Title: Plasma metabolites in pigs with blast brain injury, femur fractures and hemorrhagic shock versus sham, at the end of shock

Anesthetized male Yorkshire pigs received a combined injury: blast traumatic brain injury, bilateral open femur fractures, then severe hemorrhagic shock held at a fixed target pressure. This group did not receive aortic balloon occlusion. Sham animals were anesthetized and instrumented but not injured. Plasma sampled at the end of the shock period was profiled by untargeted LC-MS.

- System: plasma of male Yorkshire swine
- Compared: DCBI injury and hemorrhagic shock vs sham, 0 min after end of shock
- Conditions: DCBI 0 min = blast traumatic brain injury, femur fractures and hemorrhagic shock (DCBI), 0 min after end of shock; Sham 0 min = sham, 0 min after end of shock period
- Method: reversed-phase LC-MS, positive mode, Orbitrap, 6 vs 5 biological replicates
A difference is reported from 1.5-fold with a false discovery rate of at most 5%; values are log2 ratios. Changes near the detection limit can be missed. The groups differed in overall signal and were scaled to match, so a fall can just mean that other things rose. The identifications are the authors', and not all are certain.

Of 83 compounds tested, 9 were higher and 3 lower in “DCBI 0 min” than in “Sham 0 min”.

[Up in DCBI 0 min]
name	log2 fold change	replicates agreeing	q
Spermidine	+2.0	6/6	0.01
Hypoxanthine	+1.8	6/6	4e-05
FA 16:1	+1.6	6/6	0.007
Guanine	+1.5	6/6	0.004
CAR 8:0	+1.2	6/6	0.02
Choline	+1.2	6/6	0.004
CAR 6:0	+1.0	5/6	0.05
CAR 5:0	+0.9	6/6	0.01
CAR 8:1	+0.9	6/6	0.01

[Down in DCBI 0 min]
metabolite	log2 fold change	replicates agreeing	q
Carnitine	-0.8	6/6	0.006
Glycine	-0.7	6/6	0.009
Uracil	-0.7	6/6	0.006

Hypoxanthine and guanine rise at the end of shock; both are purine breakdown products that accumulate when tissue ATP is depleted during ischemia. Several short- and medium-chain acylcarnitines (C5 to C8) also increase while free carnitine falls, a pattern typical of incomplete mitochondrial fatty acid oxidation.